I1JSC6 Large ribosomal subunit protein uL3c in Glycine max

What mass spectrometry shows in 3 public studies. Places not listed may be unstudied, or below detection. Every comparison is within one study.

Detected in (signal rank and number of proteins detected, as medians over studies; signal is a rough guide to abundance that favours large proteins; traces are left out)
• alternative protein food  rank 2100 of 4300 (1 study)
• seed  rank 2200 of 3500 (1 study)

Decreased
• first trifoliate leaves of soybean (Williams 82) seedlings grown hydroponically | low phosphate vs high phosphate | 2.1x (n=3)